**Drosophila melanogaster MIP13653p (Dmel\CG14752)**

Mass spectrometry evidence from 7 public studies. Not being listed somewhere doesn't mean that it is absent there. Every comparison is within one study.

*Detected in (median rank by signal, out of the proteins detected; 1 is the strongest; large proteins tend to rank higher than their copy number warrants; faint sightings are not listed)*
flight muscle — #1500 of 2200 (1 study)
head — #2500 of 5300 (3 studies, 1300 to 2900)

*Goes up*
Lsp2 knockdown vs control — Drosophila melanogaster prepupae — 27x (n=6)

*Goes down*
salm knockdown vs wild type — indirect flight muscles of adult Drosophila melanogaster — 5.3x (n=2)
heterozygous dilp1 mutation vs mtDNA mutator alone — whole third instar Drosophila melanogaster larvae — 2x (n=4)

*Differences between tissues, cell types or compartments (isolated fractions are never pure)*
jump muscle vs flight muscle — Drosophila melanogaster — 3x lower (n=2)